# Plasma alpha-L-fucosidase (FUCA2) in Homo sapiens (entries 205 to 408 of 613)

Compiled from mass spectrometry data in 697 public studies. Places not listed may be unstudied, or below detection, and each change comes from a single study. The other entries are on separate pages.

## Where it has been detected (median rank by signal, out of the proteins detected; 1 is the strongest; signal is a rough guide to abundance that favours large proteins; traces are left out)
N/TERT-1 keratinocytes — #2900 of 6900 (1 study)
NCI-H660 cells — #3500 of 9500 (1 study)
HepAD38 cells — #2400 of 4400 (1 study)
primary hepatocytes — #2600 of 5400 (2 studies, 2100 to 3100)
prostate — #2500 of 4700 (2 studies, 1600 to 3300)
HCT116 cells — #2900 of 6500 (20 studies, middle half 2600 to 3200)
hepatocytes — #2400 of 4300 (4 studies, 1500 to 3500)
KYSE-270 cells — #3300 of 8300 (1 study)
gastric cancer cell lines — #3100 of 7500 (1 study)
A-498 cells — #3100 of 7400 (1 study)
stem cell-derived islets — #2500 of 4700 (1 study)
pancreatic islets — #2800 of 5800 (2 studies, 2700 to 2900)
LS174T cells — #2800 of 6000 (1 study)
colon goblet cells — #3000 of 6800 (1 study)
bladder cancer cell lines — #2600 of 4900 (1 study)
fibroblasts — #3100 of 7200 (2 studies, 2600 to 3600)
GSC456 glioblastoma stem cells — #3100 of 7000 (1 study)
cerebral organoids — #3100 of 6800 (5 studies, 790 to 4500)
AGS cells — #2700 of 5300 (3 studies, 2600 to 2900)
granulosa cells — #2600 of 4600 (2 studies, 2000 to 3100)
22Rv1 cells — #2900 of 6000 (5 studies, 2600 to 3400)
liver — #2700 of 4900 (13 studies, middle half 2400 to 2900)
K562 cells — #3200 of 6900 (14 studies, middle half 2800 to 3800)
SNU-423 cells — #3100 of 6600 (1 study)
cortical organoids — #2200 of 3400 (1 study)
ovarian tumor — #3300 of 7300 (3 studies, 2800 to 4800)
Capan-2 cells — #2700 of 4900 (1 study)
hepatic progenitor cells — #2200 of 3400 (1 study)
leukemic stem/progenitor cells — #3400 of 7800 (1 study)
Huh7 cells (Homo sapiens with MERS coronavirus) — #3200 of 6900 (1 study)
mobilized peripheral blood CD34+ cells — #3500 of 8300 (1 study)
anterior lens capsule — #2900 of 5500 (1 study)
KGN cells — #2600 of 4600 (2 studies, 2400 to 2800)
Expi293F cells — #2300 of 3400 (1 study)
KURAMOCHI cells — #2800 of 5100 (1 study)
Panc 10.05 cells — #2900 of 5500 (1 study)
PL-21 cells — #3000 of 5700 (1 study)
vertebra — #3000 of 5700 (1 study)
cardiac fibroblasts — #2500 of 3900 (1 study)
bone marrow mesenchymal stem cells — #3300 of 7100 (1 study)
pelvis — #2900 of 5400 (1 study)
SKOV3-IP1 cells — #3100 of 6300 (1 study)
A549 cells (Homo sapiens with Influenza A virus) — #3700 of 8800 (2 studies, 3200 to 4200)
ovarian clear cell carcinoma cells — #3100 of 6100 (1 study)
cultured cancer cells — #3600 of 8300 (1 study)
temporal artery — #2600 of 4200 (1 study)
cultured adipocytes — #3100 of 6000 (1 study)
SK-N-SH cells — #2300 of 3300 (1 study)
colon — #2800 of 4800 (3 studies, 2800 to 2900)
HFFF-TERT fibroblasts (Homo sapiens with human cytomegalovirus) — #3000 of 5800 (1 study)
Huh7 cells — #3400 of 7400 (9 studies, middle half 2100 to 3700)
MOLM-13 cells — #3500 of 7600 (2 studies, 2800 to 4200)
SH-SY5Y cells — #3700 of 8400 (9 studies, middle half 3400 to 4300)
HEK293T cells — #3200 of 6300 (27 studies, middle half 2500 to 3800)
HUVEC — #3500 of 7500 (4 studies, 3100 to 5500)
SUM159PT cells — #3000 of 5600 (4 studies, 1400 to 3700)
jejunal enterocytes — #3200 of 6200 (1 study)
induced neurons — #3600 of 8100 (2 studies, 1200 to 6100)
iPSC-derived cardiomyocytes — #3300 of 6500 (3 studies, 3000 to 4200)
U1 cells (Homo sapiens with Human immunodeficiency virus 1) — #3300 of 6400 (1 study)
THP-1 macrophages — #3000 of 5500 (3 studies, 1400 to 3600)
AML cells — #3100 of 5800 (2 studies, 2300 to 3900)
HT-1080 cells — #3800 of 8500 (2 studies, 3500 to 4000)
dermal microvascular endothelial cells — #3400 of 6700 (2 studies, 1900 to 4800)
glioblastoma cells — #3800 of 8700 (2 studies, 3300 to 4400)
SK-N-SH cells (Homo sapiens with Severe acute respiratory syndrome coronavirus 2) — #2800 of 4600 (1 study)
interventricular septum — #3000 of 5400 (1 study)
A549 cells (Homo sapiens with Simian adenovirus Y25 with Severe acute respiratory syndrome coronavirus 2) — #3300 of 6400 (1 study)
urothelial tumor cells — #2500 of 3700 (1 study)
NB4 cells — #3200 of 6000 (1 study)
A549-ACE2 cells — #3100 of 5700 (2 studies, 2600 to 3700)
MFM223 and MDA-MB-231 cells — #3500 of 6900 (1 study)
hepatic stellate cells — #3300 of 6400 (1 study)
liver spheroids — #3200 of 5900 (1 study)
HFFF-TERT fibroblasts (Homo sapiens with Human betaherpesvirus 5) — #3500 of 7000 (2 studies)
lung adenocarcinoma cells — #3500 of 7100 (2 studies, 3400 to 3700)
skull — #3000 of 5100 (1 study)
LX-2 cells — #3600 of 7300 (2 studies, 3300 to 3900)
cardiac organoids — #3000 of 5100 (2 studies, 2300 to 3800)
HMC3 cells — #3800 of 8200 (1 study)
LPS141 cells — #3800 of 8200 (1 study)
brain endothelial cells — #3900 of 8500 (1 study)
jejunal mucosa — #3400 of 6400 (1 study)
iPSC-derived cardioids — #2900 of 4600 (1 study)
right atrial appendage — #2700 of 3900 (1 study)
PANC-1 cells — #3800 of 7800 (3 studies, 3600 to 5400)
U2OS cells — #3500 of 6700 (9 studies, middle half 3100 to 4600)
T24 cells — #3800 of 7700 (2 studies, 2800 to 4700)
pancreatic stellate cells — #2800 of 4200 (1 study)
subcutaneous adipose tissue — #2700 of 3900 (1 study)
IMR-90 cells — #3700 of 7500 (1 study)
SK-MEL-2 cells — #3500 of 6600 (1 study)
RKO cells — #3600 of 7000 (5 studies, 2100 to 4200)
H1299 cells — #3800 of 7500 (2 studies, 3400 to 4100)
HFF-1 cells (Homo sapiens with Human betaherpesvirus 5) — #3100 of 5100 (1 study)
OVCAR-8 cells — #3500 of 6600 (1 study)
kidney cortex — #3400 of 6200 (1 study)
breast — #3700 of 7300 (1 study)
stem cell-derived cardiomyocyte aggregates — #2800 of 4000 (1 study)
NCI-H2030 cells — #3500 of 6200 (1 study)
colon mucosa — #3000 of 4600 (2 studies, 2800 to 3200)
colon organoids — #3300 of 5400 (2 studies, 1700 to 4800)
HCCLM3 cells — #3400 of 5800 (1 study)
U251 cells — #3600 of 6600 (2 studies, 2800 to 4400)
exocrine pancreas parenchyma — #3400 of 5900 (1 study)
MDA-MB-468 cells — #3700 of 6700 (3 studies, 1300 to 4400)
myotubes — #3100 of 4800 (1 study)
urothelial cells (Homo sapiens with BK polyomavirus) — #3900 of 7500 (1 study)
urothelial cells — #3900 of 7500 (1 study)
A549-ACE2 cells (Homo sapiens with Severe acute respiratory syndrome coronavirus 2) — #3400 of 5700 (2 studies, 2700 to 4100)
EOL-1 cells — #3500 of 5900 (1 study)
liver metastasis — #3800 of 7000 (1 study)
exocrine pancreas — #3500 of 5800 (2 studies, 3300 to 3700)
T-REx-293 cells — #4300 of 8900 (1 study)
HPNE cells — #3200 of 4900 (1 study)
293T cells — #4000 of 7600 (1 study)
U-87 MG cells — #4100 of 7900 (2 studies, 3600 to 4500)
HPAF-II cells — #3200 of 4900 (1 study)
SK-OV-3 cells — #3200 of 4900 (1 study)
MV4-11 cells — #3900 of 7000 (4 studies, 3500 to 4300)
neural progenitor cells — #3500 of 5700 (1 study)
glioma stem cells — #4300 of 8500 (2 studies, 3200 to 5400)
PNT1A cells — #3400 of 5300 (1 study)
MIA PaCa-2 cells — #3800 of 6500 (4 studies, 3400 to 4200)
Huh7 cells (Homo sapiens with Severe acute respiratory syndrome coronavirus 2) — #4000 of 7600 (1 study)
HT-29 cells — #4200 of 8300 (4 studies, 3600 to 4600)
HAP1 cells — #3900 of 7000 (6 studies, 3400 to 4900)
TT cells — #4200 of 8100 (1 study)
HMy2.C1R cells — #4100 of 7700 (1 study)
vertebra bone marrow — #3500 of 5400 (1 study)
1321N1 cells — #4900 of 11000 (1 study)
bronchial epithelial cells — #3500 of 5500 (1 study)
liver sinusoidal endothelial cells — #3900 of 6800 (1 study)
colorectal adenoma — #3800 of 6300 (2 studies, 3100 to 4400)
293T cells (Homo sapiens with Severe acute respiratory syndrome coronavirus 2) — #4100 of 7600 (1 study)
iPSC-derived midbrain progenitor cells — #3900 of 6700 (1 study)
transplanted colon organoids — #3300 of 4700 (1 study)
SW1990 cells — #4000 of 7000 (1 study)
fibroblasts (Homo sapiens with human cytomegalovirus) — #3900 of 6600 (1 study)
GAMG cells — #3900 of 6600 (1 study)
bronchial epithelial cells (Homo sapiens with Severe acute respiratory syndrome-related coronavirus) — #3600 of 5400 (1 study)
testis — #3700 of 5700 (1 study)
EBC-1 cells — #4100 of 7100 (1 study)
A549 cells — #4200 of 7500 (13 studies, middle half 3700 to 4800)
lentoid bodies — #4600 of 8700 (1 study)
telencephalic organoids — #3800 of 5900 (1 study)
OECM-1 cells — #4000 of 6700 (1 study)
A549 cells (Homo sapiens with Human adenovirus C serotype 5) — #3700 of 5600 (1 study)
hESC-derived organoids — #4200 of 7200 (1 study)
THP-1 cells — #3900 of 6100 (4 studies, 2900 to 4200)
JJN-3 cells — #4600 of 8400 (1 study)
embryonic stem cells — #4200 of 7200 (5 studies, 3000 to 4800)
H460 cells — #4000 of 6500 (1 study)
neural stem cells — #4600 of 8400 (2 studies, 3400 to 5800)
KM12 cells — #4100 of 6700 (1 study)
peripheral blood leukemia cells — #3800 of 5600 (2 studies, 3600 to 4000)
MCF10A cells — #4300 of 7300 (4 studies, 2400 to 4600)
NCI-H929 cells — #4700 of 8500 (1 study)
QBI-293 cells — #4200 of 7000 (1 study)
OVCAR-3 cells — #4800 of 8700 (2 studies, 4600 to 4900)
KBM-7 cells — #4500 of 7500 (1 study)
peripheral blood mononuclear cells — #4200 of 6600 (1 study)
trophectoderm-like cells — #4800 of 8600 (1 study)
MM.1S cells — #4300 of 6800 (3 studies, 2400 to 4300)
induced pluripotent stem cells — #4600 of 7700 (9 studies, middle half 2900 to 5000)
UT-7 cells — #4000 of 5900 (1 study)
OCI-AML2 cells — #4100 of 6100 (1 study)
pancreas — #4200 of 6300 (2 studies)
foreskin fibroblasts — #5000 of 9000 (1 study)
Flp-In 293 cells — #4700 of 7700 (1 study)
lung tumor — #4400 of 6800 (2 studies, 4400 to 4500)
esophagus — #4200 of 6000 (1 study)
COR-L24 cells — #5000 of 8500 (1 study)
PC-3 cells — #4700 of 7500 (5 studies, 3300 to 5400)
thoracic aorta — #4500 of 6800 (1 study)
HEK293 Flp-In cells — #5000 of 8400 (1 study)
HFFF-TERT fibroblasts — #4500 of 6900 (2 studies, 3900 to 5100)
PSN1 cells — #5200 of 8900 (1 study)
pancreatic cancer cells — #4300 of 6300 (1 study)
MelJuSo cells — #4500 of 6700 (1 study)
RCC4 cells — #4400 of 6300 (1 study)
skin fibroblasts — #4500 of 6800 (2 studies, 3000 to 6100)
iPSC-derived neuronal cells — #4800 of 7600 (1 study)
LM2 cells — #4800 of 7400 (1 study)
left ventricle — #4600 of 6700 (2 studies, 4100 to 5000)
K029A cells — #4600 of 6600 (1 study)
iPSC-derived cardiac cells — #4700 of 6800 (1 study)
LP-1 cells — #5200 of 8100 (1 study)
iPSC-derived neurons — #5200 of 7600 (2 studies, 4800 to 5500)
Merkel cell carcinoma xenograft tumor (Homo sapiens with Mus musculus) — #6400 of 11000 (1 study)
lymphoma cell lines — #6100 of 9100 (1 study)

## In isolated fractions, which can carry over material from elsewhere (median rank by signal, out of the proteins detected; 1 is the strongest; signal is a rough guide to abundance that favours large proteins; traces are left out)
SUIT-2 cells, culture medium — #61 of 1900 (1 study)
PC-9 cells, culture medium — #17 of 110 (1 study)
MDA-MB-231 cells, culture medium — #120 of 2700 (3 studies, 87 to 170)
HEK293T cells, lysosomes — #130 of 2700 (1 study)
MHCC97L cells, culture medium — #87 of 1100 (1 study)
K562 cells, lysosomes — #170 of 3700 (1 study)
colorectal cancer organoids, culture medium — #170 of 3700 (1 study)
A431 cells, culture medium — #100 of 1100 (1 study)
fibroblasts, culture medium — #110 of 1300 (1 study)
Expi293F cells, extracellular vesicles — #180 of 2900 (1 study)
MIA PaCa-2 cells, culture medium — #170 of 2500 (3 studies, 64 to 210)
HCC4011 cells, culture medium — #100 of 850 (1 study)
WI-26 fibroblasts, culture medium — #160 of 2000 (1 study)